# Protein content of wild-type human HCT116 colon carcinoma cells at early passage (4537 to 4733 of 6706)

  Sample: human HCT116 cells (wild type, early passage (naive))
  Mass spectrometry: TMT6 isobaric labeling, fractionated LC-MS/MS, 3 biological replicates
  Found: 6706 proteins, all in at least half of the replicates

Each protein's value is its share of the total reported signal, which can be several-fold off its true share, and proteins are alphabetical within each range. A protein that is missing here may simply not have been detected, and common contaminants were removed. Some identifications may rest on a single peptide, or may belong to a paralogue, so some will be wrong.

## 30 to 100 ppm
symbol,description
AAK1,AP2-associated protein kinase 1
ABCB8,Mitochondrial potassium channel ATP-binding subunit
ACBD6,Acyl-CoA-binding domain-containing protein 6
ACP2,Lysosomal acid phosphatase
ACTN2,Alpha-actinin-2
ADISSP,Adipose-secreted signaling protein
AGPAT1,1-acyl-sn-glycerol-3-phosphate acyltransferase alpha
AJUBA,LIM domain-containing protein ajuba
AP1AR,AP-1 complex-associated regulatory protein
APC,Adenomatous polyposis coli protein
ARHGEF11,Rho guanine nucleotide exchange factor 11
ARL6IP4,ADP-ribosylation factor-like protein 6-interacting protein 4
ATP2A3,Sarcoplasmic/endoplasmic reticulum calcium ATPase 3
AURKAIP1,Small ribosomal subunit protein mS38
BCL10,B-cell lymphoma/leukemia 10
BCL2L13,Bcl-2-like protein 13
BDH1,"D-beta-hydroxybutyrate dehydrogenase, mitochondrial"
BRK1,Protein BRICK1
BTBD1,BTB/POZ domain-containing protein 1
C12ORF43,"Chromosome 12 open reading frame 43, isoform CRA_a"
C7ORF50,Cholesin
CAMSAP2,Calmodulin-regulated spectrin-associated protein 2
CARNMT1,Carnosine N-methyltransferase
CDCA5,Sororin
CDK10,Cyclin-dependent kinase 10
CEBPZOS,Protein CEBPZOS
CENPU,Centromere protein U
CEP350,Centrosome-associated protein 350
CHCHD2P9,"Putative coiled-coil-helix-coiled-coil-helix domain-containing protein CHCHD2P9, mitochondrial"
CHMP6,Charged multivesicular body protein 6
CNTNAP4,Contactin-associated protein-like 4
COMMD1,COMM domain-containing protein 1
COQ8B,"Atypical kinase COQ8B, mitochondrial"
CRACR2A,EF-hand calcium-binding domain-containing protein 4B
CRIP1,Cysteine-rich protein 1
CYB5R4,Cytochrome b5 reductase 4
DCAF6,DDB1- and CUL4-associated factor 6
DCAKD,Dephospho-CoA kinase domain-containing protein
DECR2,"Peroxisomal 2,4-dienoyl-CoA reductase"
DFFB,DNA fragmentation factor subunit beta
DNAJB2,DnaJ homolog subfamily B member 2
DTNBP1,Dysbindin
DUSP9,Dual specificity protein phosphatase 9
DYRK1A,Dual specificity tyrosine-phosphorylation-regulated kinase 1A
EMC3,ER membrane protein complex subunit 3
EPDR1,Mammalian ependymin-related protein 1
EPS8L1,Epidermal growth factor receptor kinase substrate 8-like protein 1
ERGIC3,Endoplasmic reticulum-Golgi intermediate compartment protein 3
EXOC6,Exocyst complex component 6
FBXL18,F-box/LRR-repeat protein 18
FRMD5,FERM domain-containing protein 5
FRMD8,FERM domain-containing protein 8
FYTTD1,UAP56-interacting factor
FZD6,Frizzled-6
GLB1L,Beta-galactosidase-1-like protein
GPRC5C,G-protein-coupled receptor family C group 5 member C
GPX1,Glutathione peroxidase
GTF2A2,Transcription initiation factor IIA subunit 2
GTF2H3,General transcription factor IIH subunit 3
HAUS1,HAUS augmin-like complex subunit 1
HEATR5B,HEAT repeat-containing protein 5B
HS2ST1,Heparan sulfate 2-O-sulfotransferase 1
HSP90AB2P,Putative heat shock protein HSP 90-beta 2
HSPA2,Heat shock-related 70 kDa protein 2
ITPA,Inosine triphosphate pyrophosphatase
IVNS1ABP,Influenza virus NS1A-binding protein
JAK1,Tyrosine-protein kinase JAK1
KCTD3,BTB/POZ domain-containing protein KCTD3
KIAA1191,Putative monooxygenase p33MONOX
LENG1,Leukocyte receptor cluster member 1
LRCH1,Leucine-rich repeat and calponin homology domain-containing protein 1
LRRC8C,Volume-regulated anion channel subunit LRRC8C
MAP1LC3B2,Microtubule-associated protein 1 light chain 3 beta 2
MCC,Colorectal mutant cancer protein
MCCC1,"Methylcrotonoyl-CoA carboxylase subunit alpha, mitochondrial"
MRPL32,Large ribosomal subunit protein bL32m
MTERF4,"Transcription termination factor 4, mitochondrial"
MTMR14,Myotubularin-related protein 14
NAAA,N-acylethanolamine-hydrolyzing acid amidase
NCOA2,Nuclear receptor coactivator 2
NCOA3,Nuclear receptor coactivator 3
NEK1,Serine/threonine-protein kinase Nek1
NFIA,Nuclear factor 1 A-type
NIPSNAP3A,Protein NipSnap homolog 3A
NOL12,Nucleolar protein 12
NT5C3B,7-methylguanosine phosphate-specific 5'-nucleotidase
NTHL1,Endonuclease III-like protein 1
NUCB1,Nucleobindin-1
NUDT16,U8 snoRNA-decapping enzyme
NUDT3,Diphosphoinositol polyphosphate phosphohydrolase 1
OGDHL,"2-oxoglutarate dehydrogenase-like, mitochondrial"
PACSIN1,Protein kinase C and casein kinase substrate in neurons protein 1
PALS1,Protein PALS1
PARL,"Presenilin-associated rhomboid-like protein, mitochondrial"
PARP9,Protein mono-ADP-ribosyltransferase PARP9
PCNT,Pericentrin
PHKA2,"Phosphorylase b kinase regulatory subunit alpha, liver isoform"
PHKG2,"Phosphorylase b kinase gamma catalytic chain, liver/testis isoform"
PI4KB,Phosphatidylinositol 4-kinase beta
PKMYT1,Membrane-associated tyrosine- and threonine-specific cdc2-inhibitory kinase
POGLUT1,Protein O-glucosyltransferase 1
POLE2,DNA polymerase epsilon subunit 2
POLR3G,DNA-directed RNA polymerase III subunit RPC7
POT1,"POT1 protection of telomeres 1 homolog (S. pombe), isoform CRA_a"
PPM1F,Protein phosphatase 1F
PPP1R12C,Protein phosphatase 1 regulatory subunit 12C
PPP1R9A,Neurabin-1
PRKAB1,5'-AMP-activated protein kinase subunit beta-1
PSTPIP2,Proline-serine-threonine phosphatase-interacting protein 2
PTAR1,Protein prenyltransferase alpha subunit repeat-containing protein 1
PTBP3,Polypyrimidine tract-binding protein 3
PTPMT1,Phosphatidylglycerophosphatase and protein-tyrosine phosphatase 1
PTPRA,Receptor-type tyrosine-protein phosphatase alpha
PTS,6-pyruvoyl tetrahydrobiopterin synthase
RAP1A,Ras-related protein Rap-1A
RASA3,Ras GTPase-activating protein 3
RBM45,RNA-binding protein 45
RCOR2,REST corepressor 2
REPIN1,DNA-binding protein REPIN1
RHOC,Rho-related GTP-binding protein RhoC
RNF10,E3 ubiquitin-protein ligase RNF10
RNF14,E3 ubiquitin-protein ligase RNF14
RPP40,"Ribonuclease P 40kDa subunit, isoform CRA_c"
RRM2B,Ribonucleoside-diphosphate reductase subunit M2 B
SENP6,Sentrin-specific protease 6
SIRPA,Tyrosine-protein phosphatase non-receptor type substrate 1
SLC12A9,Solute carrier family 12 member 9
SLC35B2,Adenosine 3'-phospho 5'-phosphosulfate transporter 1
SLC43A3,Solute carrier family 43 member 3
SLC44A2,Choline transporter-like protein 2
SLIT1,Slit homolog 1 protein
SMARCA2,SWI/SNF-related matrix-associated actin-dependent regulator of chromatin subfamily A member 2
SMG9,Nonsense-mediated mRNA decay factor SMG9
SMYD2,N-lysine methyltransferase SMYD2
SOX9,Transcription factor SOX-9
SPCS1,Signal peptidase complex subunit 1
STK11IP,Serine/threonine-protein kinase 11-interacting protein
STK35,Serine/threonine-protein kinase 35
STK38,Serine/threonine-protein kinase 38
TAF5L,TAF5-like RNA polymerase II p300/CBP-associated factor-associated factor 65 kDa subunit 5L
TBC1D22A,TBC1 domain family member 22A
TBC1D2B,TBC1 domain family member 2B
THNSL1,Threonine synthase-like 1
TIMM17A,Mitochondrial import inner membrane translocase subunit Tim17-A
TNFRSF10A,Tumor necrosis factor receptor superfamily member 10A
TOMM20,Mitochondrial import receptor subunit TOM20 homolog
TOR3A,Torsin-3A
TRIM32,E3 ubiquitin-protein ligase TRIM32
TRIM38,E3 ubiquitin-protein ligase TRIM38
TRMT112,Multifunctional methyltransferase subunit TRM112-like protein
TRMU,Mitochondrial tRNA-specific 2-thiouridylase 1
TTF1,Transcription termination factor 1
TUBAL3,Tubulin alpha chain-like 3
TXNDC12,Thioredoxin domain-containing protein 12
UBAC1,Ubiquitin-associated domain-containing protein 1
UBE2D1,Ubiquitin-conjugating enzyme E2 D1
UBP1,Upstream-binding protein 1
UNC93B1,Protein unc-93 homolog B1
USP33,Ubiquitin carboxyl-terminal hydrolase 33
VPS37B,Vacuolar protein sorting-associated protein 37B
WDR13,WD repeat-containing protein 13
ZKSCAN1,Zinc finger protein with KRAB and SCAN domains 1
ZMIZ1,Zinc finger MIZ domain-containing protein 1
ZNF277,Zinc finger protein 277
ZNF644,Zinc finger protein 644

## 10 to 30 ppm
symbol,name
ACOT13,Acyl-coenzyme A thioesterase 13
ACTG1,"Actin, cytoplasmic 2"
ATP11C,Phospholipid-transporting ATPase IG
C6orf120,UPF0669 protein C6orf120
CRYBG3,Very large A-kinase anchor protein
CSTF2T,Cleavage stimulation factor subunit 2 tau variant
FADD,FAS-associated death domain protein
GPN3,GPN-loop GTPase 3
HELZ2,3'-5' exoribonuclease HELZ2
HSP90AA4P,Putative heat shock protein HSP 90-alpha A4
LRRC41,Leucine-rich repeat-containing protein 41
MARK3,MAP/microtubule affinity-regulating kinase 3
MLKL,Mixed lineage kinase domain-like protein
MPC2,Mitochondrial pyruvate carrier 2
NDUFA5,NADH dehydrogenase [ubiquinone] 1 alpha subcomplex subunit 5
NECAP1,Adaptin ear-binding coat-associated protein 1
NES,Nestin
NFX1,Transcriptional repressor NF-X1
NUMBL,Numb-like protein
OMA1,"Metalloendopeptidase OMA1, mitochondrial"
P3H3,Prolyl 3-hydroxylase 3
PTDSS2,Phosphatidylserine synthase 2
RAC3,Ras-related C3 botulinum toxin substrate 3
RLF,Zinc finger protein Rlf
RPUSD4,"Pseudouridylate synthase RPUSD4, mitochondrial"
RSBN1,Round spermatid basic protein 1
SYPL1,Synaptophysin-like protein 1
TAX1BP1,Tax1-binding protein 1
TNRC6A,Trinucleotide repeat-containing gene 6A protein
UQCC1,Ubiquinol-cytochrome c reductase complex assembly factor 1
YBEY,Endoribonuclease YbeY
ZDHHC17,Palmitoyltransferase ZDHHC17